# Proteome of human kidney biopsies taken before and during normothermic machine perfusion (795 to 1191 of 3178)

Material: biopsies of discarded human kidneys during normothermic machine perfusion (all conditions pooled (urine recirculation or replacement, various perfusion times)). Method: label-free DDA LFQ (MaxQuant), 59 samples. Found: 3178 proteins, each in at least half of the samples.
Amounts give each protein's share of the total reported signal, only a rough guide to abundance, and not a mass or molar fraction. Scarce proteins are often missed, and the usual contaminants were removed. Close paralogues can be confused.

rank	gene	name	abundance (ppm)
795	MACROD1	ADP-ribose glycohydrolase MACROD1	140
796	RAB10	Ras-related protein Rab-10	140
797	SEC31A	Protein transport protein Sec31A	140
798	DHRS7	Dehydrogenase/reductase SDR family member 7	140
799	THY1	Thy-1 membrane glycoprotein	140
800	RAB2A	Ras-related protein Rab-2A	140
801	ITGB6	Integrin beta-6	140
802	HINT1	Adenosine 5'-monophosphoramidase HINT1	130
803	NIT1	Deaminated glutathione amidase	130
804	LGALS3	Galectin-3	130
805	RPL27	Large ribosomal subunit protein eL27	130
806	LYPLAL1	Lysophospholipase-like protein 1	130
807	NDUFS6	NADH dehydrogenase [ubiquinone] iron-sulfur protein 6, mitochondrial	130
808	CLTA	Clathrin light chain A	130
809	A1BG	Alpha-1B-glycoprotein	130
810	PSMC2	26S proteasome regulatory subunit 7	130
811	STIP1	Stress-induced-phosphoprotein 1	130
812	ITGAV	Integrin alpha-V	130
813	HSPH1	Heat shock protein 105 kDa	130
814	PSMB3	Proteasome subunit beta type-3	130
815	DCTN1	Dynactin subunit 1	130
816	GALK1	Galactokinase	130
817	ILVBL	2-hydroxyacyl-CoA lyase 2	130
818	PGRMC2	Membrane-associated progesterone receptor component 2	130
819	ANXA4	Annexin A4	130
820	CMPK1	UMP-CMP kinase	130
821	RPL3	Large ribosomal subunit protein uL3	130
822	LCP1	Plastin-2	130
823	SLC25A20	Mitochondrial carnitine/acylcarnitine carrier protein	130
824	ALDH8A1	2-aminomuconic semialdehyde dehydrogenase	130
825	RPS11	Small ribosomal subunit protein uS17	130
826	ATP6V1G1	V-type proton ATPase subunit G 1	130
827	ACSM3	Acyl-coenzyme A synthetase ACSM3, mitochondrial	130
828	PSMD13	26S proteasome non-ATPase regulatory subunit 13	130
829	TMED10	Transmembrane emp24 domain-containing protein 10	130
830	FLOT2	Flotillin-2	130
831	CBR4	3-oxoacyl-[acyl-carrier-protein] reductase	130
832	DDAH2	Putative hydrolase DDAH2	130
833	EML4	Echinoderm microtubule-associated protein-like 4	130
834	KHSRP	Far upstream element-binding protein 2	130
835	HPRT1	Hypoxanthine-guanine phosphoribosyltransferase	130
836	PSMB6	Proteasome subunit beta type-6	130
837	RAB5C	Ras-related protein Rab-5C	130
838	RPLP2	Large ribosomal subunit protein P2	130
839	ERP44	Endoplasmic reticulum resident protein 44	130
840	TFAM	Transcription factor A, mitochondrial	120
841	COL15A1	Collagen alpha-1(XV) chain	120
842	HSPA12A	Heat shock 70 kDa protein 12A	120
843	NDUFS7	NADH dehydrogenase [ubiquinone] iron-sulfur protein 7, mitochondrial	120
844	RPL30	Large ribosomal subunit protein eL30	120
845	DPP3	Dipeptidyl peptidase 3	120
846	RPL9	Large ribosomal subunit protein uL6	120
847	PSMD3	26S proteasome non-ATPase regulatory subunit 3	120
848	NAXE	NAD(P)H-hydrate epimerase	120
849	APOH	Beta-2-glycoprotein 1	120
850	PAFAH1B1	Platelet-activating factor acetylhydrolase IB subunit beta	120
851	RUVBL2	RuvB-like 2	120
852	CACYBP	Calcyclin-binding protein	120
853	EIF2S3/EIF2S3B	Eukaryotic translation initiation factor 2 subunit 3	120
854	EEF1B2	Elongation factor 1-beta	120
855	KCTD12	BTB/POZ domain-containing protein KCTD12	120
856	MARS1	Methionine--tRNA ligase, cytoplasmic	120
857	IDH3B	Isocitrate dehydrogenase [NAD] subunit beta, mitochondrial	120
858	ACE	Angiotensin-converting enzyme	120
859	CAPZA1	F-actin-capping protein subunit alpha-1	120
860	PSAP	Prosaposin	120
861	PPP1R7	Protein phosphatase 1 regulatory subunit 7	120
862	GLS	Glutaminase kidney isoform, mitochondrial	120
863	ADD3	Gamma-adducin	120
864	COQ9	Ubiquinone biosynthesis protein COQ9, mitochondrial	120
865	SSR4	Translocon-associated protein subunit delta	120
866	HNRNPA1	Heterogeneous nuclear ribonucleoprotein A1	120
867	TXNRD2	Thioredoxin reductase 2, mitochondrial	120
868	ACOX2	Peroxisomal acyl-coenzyme A oxidase 2	120
869	PNPO	Pyridoxine-5'-phosphate oxidase	120
870	PSMB4	Proteasome subunit beta type-4	120
871	GNG12	Guanine nucleotide-binding protein G(I)/G(S)/G(O) subunit gamma-12	120
872	PMPCA	Mitochondrial-processing peptidase subunit alpha	120
873	UGT1A6	UDP-glucuronosyltransferase 1A6	120
874	MYOF	Myoferlin	120
875	MGST1	Microsomal glutathione S-transferase 1	120
876	H2AZ2/H2AZ1	Histone H2A.V	120
877	ARCN1	Coatomer subunit delta	120
878	GPX4	Phospholipid hydroperoxide glutathione peroxidase GPX4	120
879	ATP5IF1	ATPase inhibitor, mitochondrial	110
880	CTSA	Lysosomal protective protein	110
881	CRYAA	Alpha-crystallin A chain	110
882	SARS1	Serine--tRNA ligase, cytoplasmic	110
883	PREP	Prolyl endopeptidase	110
884	RPS3A	Small ribosomal subunit protein eS1	110
885	MAPK1	Mitogen-activated protein kinase 1	110
886	TXNDC17	Thioredoxin domain-containing protein 17	110
887	ACTR1A	Alpha-centractin	110
888	HAO2	2-Hydroxyacid oxidase 2	110
889	EIF4A3	Eukaryotic initiation factor 4A-III	110
890	SLC5A2	Sodium/glucose cotransporter 2	110
891	TMEM43	Transmembrane protein 43	110
892	CPPED1	Serine/threonine-protein phosphatase CPPED1	110
893	MATR3	Matrin-3	110
894	AP1G1	AP-1 complex subunit gamma-1	110
895	RPS14	Small ribosomal subunit protein uS11	110
896	NSF	Vesicle-fusing ATPase	110
897	NUCB1	Nucleobindin-1	110
898	RUVBL1	RuvB-like 1	110
899	NDUFB8	NADH dehydrogenase [ubiquinone] 1 beta subcomplex subunit 8, mitochondrial	110
900	PSMD1	26S proteasome non-ATPase regulatory subunit 1	110
901	RAB18	Ras-related protein Rab-18	110
902	SLC25A24	Mitochondrial adenyl nucleotide antiporter SLC25A24	110
903	NDUFC2/NDUFC2-KCTD14	NADH dehydrogenase [ubiquinone] 1 subunit C2	110
904	EPS8L2	Epidermal growth factor receptor kinase substrate 8-like protein 2	110
905	HDGF	Hepatoma-derived growth factor	110
906	CKAP4	Cytoskeleton-associated protein 4	110
907	RPS25	Small ribosomal subunit protein eS25	110
908	RPL6	Large ribosomal subunit protein eL6	110
909	FIS1	Mitochondrial fission 1 protein	110
910	RRAS	Ras-related protein R-Ras	110
911	NUDT5	ADP-sugar pyrophosphatase	110
912	USP14	Ubiquitin carboxyl-terminal hydrolase 14	110
913	TMED7/TICAM2	Transmembrane emp24 domain-containing protein 7	110
914	ISOC1	Isochorismatase domain-containing protein 1	110
915	SCRN2	Secernin-2	110
916	RPL13	Large ribosomal subunit protein eL13	110
917	IDH3G	Isocitrate dehydrogenase [NAD] subunit gamma, mitochondrial	110
918	LPP	Lipoma-preferred partner	110
919	HGS	Hepatocyte growth factor-regulated tyrosine kinase substrate	110
920	RPL18	Large ribosomal subunit protein eL18	110
921	HNRNPL	Heterogeneous nuclear ribonucleoprotein L	110
922	ICAM1	Intercellular adhesion molecule 1	110
923	SSBP1	Single-stranded DNA-binding protein, mitochondrial	100
924	PLIN3	Perilipin-3	100
925	PPM1G	Protein phosphatase 1G	100
926	ISYNA1	Inositol-3-phosphate synthase 1	100
927	SLIRP	SRA stem-loop-interacting RNA-binding protein, mitochondrial	100
928	GLDC	Glycine dehydrogenase (decarboxylating), mitochondrial	100
929	SIAE	Sialate O-acetylesterase	100
930	RPL8	Large ribosomal subunit protein uL2	100
931	GAA	Lysosomal alpha-glucosidase	100
932	SPTA1	Spectrin alpha chain, erythrocytic 1	100
933	MYL9	Myosin regulatory light polypeptide 9	100
934	TMED9	Transmembrane emp24 domain-containing protein 9	100
935	BCKDHB	2-oxoisovalerate dehydrogenase subunit beta, mitochondrial	100
936	TPMT	Thiopurine S-methyltransferase	100
937	STX7	Syntaxin-7	100
938	GFM1	Elongation factor G, mitochondrial	100
939	VWA8	von Willebrand factor A domain-containing protein 8	100
940	STAT1	Signal transducer and activator of transcription 1-alpha/beta	100
941	VPS26A	Vacuolar protein sorting-associated protein 26A	100
942	PICALM	Phosphatidylinositol-binding clathrin assembly protein	100
943	ABCD3	ATP-binding cassette sub-family D member 3	100
944	GNS	N-acetylglucosamine-6-sulfatase	100
945	ARHGDIB	Rho GDP-dissociation inhibitor 2	100
946	NDUFB7	NADH dehydrogenase [ubiquinone] 1 beta subcomplex subunit 7	100
947	SYNE2	Nesprin-2	100
948	EPCAM	Epithelial cell adhesion molecule	100
949	TMEM109	Voltage-gated monoatomic cation channel TMEM109	100
950	SF3B3	Splicing factor 3B subunit 3	100
951	ACE2	Angiotensin-converting enzyme 2	100
952	RTRAF	RNA transcription, translation and transport factor protein	100
953	CORO1C	Coronin-1C	100
954	HEBP1	Heme-binding protein 1	99
955	SNX3	Sorting nexin-3	99
956	ARF6	ADP-ribosylation factor 6	99
957	ELAVL1	ELAV-like protein 1	99
958	G6PD	Glucose-6-phosphate 1-dehydrogenase	99
959	PAFAH1B2	Platelet-activating factor acetylhydrolase IB subunit alpha2	99
960	PPIF	Peptidyl-prolyl cis-trans isomerase F, mitochondrial	99
961	SACM1L	Phosphatidylinositol-3-phosphatase SAC1	98
962	SPTBN2	Spectrin beta chain, non-erythrocytic 2	98
963	APOO	MICOS complex subunit MIC26	98
964	EIF6	Eukaryotic translation initiation factor 6	98
965	SMS	Spermine synthase	98
966	PDCD6	Programmed cell death protein 6	98
967	VPS29	Vacuolar protein sorting-associated protein 29	97
968	RCN1	Reticulocalbin-1	97
969	COPS4	COP9 signalosome complex subunit 4	97
970	S100A8	Protein S100-A8	97
971	IARS1	Isoleucine--tRNA ligase, cytoplasmic	97
972	LHPP	Phospholysine phosphohistidine inorganic pyrophosphate phosphatase	96
973	FSCN1	Fascin	96
974	KMO	Kynurenine 3-monooxygenase	96
975	CD44	CD44 antigen	96
976	RAB21	Ras-related protein Rab-21	96
977	FAM151A	Protein FAM151A	96
978	HNRNPF	Heterogeneous nuclear ribonucleoprotein F	96
979	PSMC5	26S proteasome regulatory subunit 8	96
980	UTRN	Utrophin	95
981	SEPTIN11	Septin-11	95
982	AZGP1	Zinc-alpha-2-glycoprotein	95
983	MAT2B	Methionine adenosyltransferase 2 subunit beta	95
984	DNAJC11	DnaJ homolog subfamily C member 11	95
985	SCIN	Scinderin	95
986	APOD	Apolipoprotein D	94
987	PSMC4	26S proteasome regulatory subunit 6B	94
988	AHSG	Alpha-2-HS-glycoprotein	94
989	SERPING1	Plasma protease C1 inhibitor	94
990	SCARB2	Lysosome membrane protein 2	94
991	L2HGDH	L-2-hydroxyglutarate dehydrogenase, mitochondrial	93
992	SYNCRIP	Heterogeneous nuclear ribonucleoprotein Q	93
993	XPO1	Exportin-1	93
994	PCYOX1	Prenylcysteine oxidase 1	93
995	FHL1	Four and a half LIM domains protein 1	93
996	PAH	Phenylalanine-4-hydroxylase	92
997	ANP32B	Acidic leucine-rich nuclear phosphoprotein 32 family member B	92
998	RPL22	Large ribosomal subunit protein eL22	92
999	PCMT1	Protein-L-isoaspartate(D-aspartate) O-methyltransferase	92
1000	ERLIN2	Erlin-2	92
1001	PMPCB	Mitochondrial-processing peptidase subunit beta	92
1002	HEXA	Beta-hexosaminidase subunit alpha	92
1003	MUC1	Mucin-1	91
1004	MAPRE1	Microtubule-associated protein RP/EB family member 1	91
1005	XPNPEP1	Xaa-Pro aminopeptidase 1	91
1006	SEPTIN7	Septin-7	91
1007	ARPC5	Actin-related protein 2/3 complex subunit 5	91
1008	MT-CO1	Cytochrome c oxidase subunit 1	90
1009	NUMA1	Nuclear mitotic apparatus protein 1	90
1010	NAGK	N-acetyl-D-glucosamine kinase	90
1011	MTX2	Metaxin-2	90
1012	SNRPD1	Small nuclear ribonucleoprotein Sm D1	90
1013	IPO5	Importin-5	90
1014	ABHD11	sn-1-specific diacylglycerol lipase ABHD11	90
1015	DAO	D-amino-acid oxidase	90
1016	GFPT1	Glutamine--fructose-6-phosphate aminotransferase [isomerizing] 1	89
1017	NDUFB10	NADH dehydrogenase [ubiquinone] 1 beta subcomplex subunit 10	89
1018	AGL	Glycogen debranching enzyme	89
1019	DDX17	Probable ATP-dependent RNA helicase DDX17	89
1020	FKBP2	Peptidyl-prolyl cis-trans isomerase FKBP2	89
1021	CYB5B	Cytochrome b5 type B	89
1022	KIF5B	Kinesin-1 heavy chain	88
1023	TUBA1C	Tubulin alpha-1C chain	88
1024	RPL23A	Large ribosomal subunit protein uL23	88
1025	GALE	UDP-glucose 4-epimerase	88
1026	HNRNPUL2	Heterogeneous nuclear ribonucleoprotein U-like protein 2	88
1027	GNAI1	Guanine nucleotide-binding protein G(i) subunit alpha-1	88
1028	DHTKD1	2-oxoadipate dehydrogenase complex component E1	88
1029	OPA1	Dynamin-like GTPase OPA1, mitochondrial	88
1030	EML2	Echinoderm microtubule-associated protein-like 2	87
1031	HTRA2	Serine protease HTRA2, mitochondrial	87
1032	S100A10	Protein S100-A10	86
1033	RAP1B/RAP1BL	Ras-related protein Rap-1b	86
1034	NDUFA2	NADH dehydrogenase [ubiquinone] 1 alpha subcomplex subunit 2	86
1035	BCL2L13	Bcl-2-like protein 13	86
1036	COX6A1	Cytochrome c oxidase subunit 6A1, mitochondrial	86
1037	OCIAD1	OCIA domain-containing protein 1	85
1038	DGLUCY	D-glutamate cyclase, mitochondrial	85
1039	PRXL2A	Peroxiredoxin-like 2A	85
1040	NDUFB6	NADH dehydrogenase [ubiquinone] 1 beta subcomplex subunit 6	85
1041	NDUFB5	NADH dehydrogenase [ubiquinone] 1 beta subcomplex subunit 5, mitochondrial	85
1042	PTGES2	Prostaglandin E synthase 2	84
1043	IQGAP2	Ras GTPase-activating-like protein IQGAP2	84
1044	FAH	Fumarylacetoacetase	84
1045	BLVRA	Biliverdin reductase A	83
1046	TPD52	Tumor protein D52	83
1047	LRPAP1	Alpha-2-macroglobulin receptor-associated protein	83
1048	ETHE1	Persulfide dioxygenase ETHE1, mitochondrial	83
1049	XPNPEP2	Xaa-Pro aminopeptidase 2	83
1050	MT-ND5	NADH-ubiquinone oxidoreductase chain 5	83
1051	PSMB5	Proteasome subunit beta type-5	83
1052	RAB1B	Ras-related protein Rab-1B	82
1053	SYNJ2BP	Synaptojanin-2-binding protein	82
1054	NUTF2	Nuclear transport factor 2	82
1055	HNRNPH3	Heterogeneous nuclear ribonucleoprotein H3	82
1056	GC	Vitamin D-binding protein	81
1057	AKR1D1	Aldo-keto reductase family 1 member D1	81
1058	FDPS	Farnesyl pyrophosphate synthase	80
1059	PARVA	Alpha-parvin	80
1060	TP53I3	Quinone oxidoreductase PIG3	80
1061	NACA	Nascent polypeptide-associated complex subunit alpha, muscle-specific form	80
1062	CLCC1	Chloride channel CLIC-like protein 1	80
1063	NDUFS4	NADH dehydrogenase [ubiquinone] iron-sulfur protein 4, mitochondrial	80
1064	FKBP5	Peptidyl-prolyl cis-trans isomerase FKBP5	80
1065	TBCA	Tubulin-specific chaperone A	80
1066	ENTPD5	Nucleoside diphosphate phosphatase ENTPD5	79
1067	SUSD2	Sushi domain-containing protein 2	79
1068	ACAT2	Acetyl-CoA acetyltransferase, cytosolic	79
1069	SSB	Lupus La protein	79
1070	MLYCD	Malonyl-CoA decarboxylase, mitochondrial	79
1071	DNPEP	Aspartyl aminopeptidase	78
1072	PRCP	Lysosomal Pro-X carboxypeptidase	78
1073	SPRYD4	SPRY domain-containing protein 4	78
1074	SLC3A1	Amino acid transporter heavy chain SLC3A1	78
1075	EIF3F	Eukaryotic translation initiation factor 3 subunit F	78
1076	PALLD	Palladin	78
1077	IST1	IST1 homolog	78
1078	STT3A	Dolichyl-diphosphooligosaccharide--protein glycosyltransferase subunit STT3A	77
1079	HKDC1	Hexokinase HKDC1	77
1080	SMIM24	Small integral membrane protein 24	77
1081	SHPK	Sedoheptulokinase	77
1082	NDUFA7	NADH dehydrogenase [ubiquinone] 1 alpha subcomplex subunit 7	77
1083	PGM5	Phosphoglucomutase-like protein 5	77
1084	ENOSF1	Mitochondrial enolase superfamily member 1	77
1085	RTN3	Reticulon-3	77
1086	NAP1L4	Nucleosome assembly protein 1-like 4	77
1087	LAMTOR1	Ragulator complex protein LAMTOR1	77
1088	GNA13	Guanine nucleotide-binding protein subunit alpha-13	77
1089	APOOL	MICOS complex subunit MIC27	76
1090	SNRPD3	Small nuclear ribonucleoprotein Sm D3	76
1091	SLC23A1	Solute carrier family 23 member 1	76
1092	PDLIM1	PDZ and LIM domain protein 1	76
1093	HNRNPAB	Heterogeneous nuclear ribonucleoprotein A/B	76
1094	PRMT1	Protein arginine N-methyltransferase 1	76
1095	PLS1	Plastin-1	76
1096	HDLBP	Vigilin	76
1097	SLC5A12	Sodium-coupled monocarboxylate transporter 2	76
1098	IMPA2	Inositol monophosphatase 2	75
1099	PSMD6	26S proteasome non-ATPase regulatory subunit 6	75
1100	ACSL1	Long-chain-fatty-acid--CoA ligase 1	75
1101	AMN	Protein amnionless	75
1102	NDUFB3	NADH dehydrogenase [ubiquinone] 1 beta subcomplex subunit 3	75
1103	EIF3B	Eukaryotic translation initiation factor 3 subunit B	75
1104	TWF1	Twinfilin-1	74
1105	NSFL1C	NSFL1 cofactor p47	74
1106	FXYD2	Sodium/potassium-transporting ATPase subunit gamma	74
1107	HACD3	Very-long-chain (3R)-3-hydroxyacyl-CoA dehydratase 3	74
1108	BROX	BRO1 domain-containing protein BROX	74
1109	STRAP	Serine-threonine kinase receptor-associated protein	74
1110	LAMP2	Lysosome-associated membrane glycoprotein 2	74
1111	AP1M1	AP-1 complex subunit mu-1	74
1112	DIABLO	Diablo IAP-binding mitochondrial protein	74
1113	PSMD7	26S proteasome non-ATPase regulatory subunit 7	74
1114	C7	Complement component C7	74
1115	GARS1	Glycine--tRNA ligase	73
1116	S100A9	Protein S100-A9	73
1117	SNX1	Sorting nexin-1	73
1118	CHP1	Calcineurin B homologous protein 1	73
1119	PTPA	Serine/threonine-protein phosphatase 2A activator	72
1120	CALU	Calumenin	72
1121	PRKAR1A	cAMP-dependent protein kinase type I-alpha regulatory subunit	72
1122	CSRP2	Cysteine and glycine-rich protein 2	72
1123	PECR	Peroxisomal trans-2-enoyl-CoA reductase	72
1124	RAD23B	UV excision repair protein RAD23 homolog B	72
1125	MTX1	Metaxin-1	72
1126	SDSL	Serine dehydratase-like	72
1127	EIF3L	Eukaryotic translation initiation factor 3 subunit L	71
1128	AP2A1	AP-2 complex subunit alpha-1	71
1129	AFM	Afamin	71
1130	DHX15	ATP-dependent RNA helicase DHX15	71
1131	LRRC47	Leucine-rich repeat-containing protein 47	71
1132	COX7C	Cytochrome c oxidase subunit 7C, mitochondrial	71
1133	HNRNPH2	Heterogeneous nuclear ribonucleoprotein H2	70
1134	HUWE1	E3 ubiquitin-protein ligase HUWE1	70
1135	GOLGB1	Golgin subfamily B member 1	70
1136	DMD	Dystrophin	70
1137	NANS	N-acetylneuraminate-9-phosphate synthase	69
1138	SARS2	Serine--tRNA ligase, mitochondrial	69
1139	RPL23	Large ribosomal subunit protein uL14	69
1140	UNC45A	Protein unc-45 homolog A	69
1141	RPL35A	Large ribosomal subunit protein eL33	69
1142	SEC24C	Protein transport protein Sec24C	69
1143	UPF1	Regulator of nonsense transcripts 1	69
1144	SCAMP2	Secretory carrier-associated membrane protein 2	68
1145	FARSB	Phenylalanine--tRNA ligase beta subunit	68
1146	SCPEP1	Retinoid-inducible serine carboxypeptidase	68
1147	GM2A	Ganglioside GM2 activator	68
1148	SCLY	Selenocysteine lyase	68
1149	NDUFB1	NADH dehydrogenase [ubiquinone] 1 beta subcomplex subunit 1	68
1150	GPD2	Glycerol-3-phosphate dehydrogenase, mitochondrial	68
1151	RPL17	Large ribosomal subunit protein uL22	68
1152	VAPB	Vesicle-associated membrane protein-associated protein B/C	68
1153	GRPEL1	GrpE protein homolog 1, mitochondrial	67
1154	FAHD2A/FAHD2B	Oxaloacetate tautomerase FAHD2A, mitochondrial	67
1155	ME2	NAD-dependent malic enzyme, mitochondrial	67
1156	ATP6V0A4	V-type proton ATPase 116 kDa subunit a 4	67
1157	KARS1	Lysine--tRNA ligase	67
1158	CDC37	Hsp90 co-chaperone Cdc37	66
1159	ENG	Endoglin	66
1160	MAL2	Protein MAL2	66
1161	TIMM44	Mitochondrial import inner membrane translocase subunit TIM44	66
1162	SEC13	Protein SEC13 homolog	66
1163	LMNB1	Lamin-B1	66
1164	RALB	Ras-related protein Ral-B	66
1165	LANCL1	Glutathione S-transferase LANCL1	66
1166	PRDX4	Peroxiredoxin-4	66
1167	ATAD3A	ATPase family AAA domain-containing protein 3A	65
1168	SDR39U1	Epimerase family protein SDR39U1	65
1169	SCRN1	Secernin-1	65
1170	RHOA	Transforming protein RhoA	65
1171	GNAI3	Guanine nucleotide-binding protein G(i) subunit alpha-3	64
1172	ASRGL1	Isoaspartyl peptidase/L-asparaginase	64
1173	TMOD3	Tropomodulin-3	64
1174	FDXR	NADPH:adrenodoxin oxidoreductase, mitochondrial	64
1175	TXNRD1	Thioredoxin reductase 1, cytoplasmic	64
1176	SSR1	Translocon-associated protein subunit alpha	64
1177	ASPA	Aspartoacylase	64
1178	TMED4	Transmembrane emp24 domain-containing protein 4	64
1179	SULT1C2	Sulfotransferase 1C2	64
1180	BSG	Basigin	64
1181	ACADL	Long-chain specific acyl-CoA dehydrogenase, mitochondrial	64
1182	NAXD	ATP-dependent (S)-NAD(P)H-hydrate dehydratase	64
1183	RPS23	Small ribosomal subunit protein uS12	64
1184	RPRD1B	Regulation of nuclear pre-mRNA domain-containing protein 1B	64
1185	RAP1A	Ras-related protein Rap-1A	63
1186	ATP5MJ	ATP synthase F(0) complex subunit j, mitochondrial	63
1187	RPL38	Large ribosomal subunit protein eL38	63
1188	EIF2S1	Eukaryotic translation initiation factor 2 subunit 1	63
1189	GSTM2	Glutathione S-transferase Mu 2	63
1190	GART	Trifunctional purine biosynthetic protein adenosine-3	63
1191	RPL15	Large ribosomal subunit protein eL15	63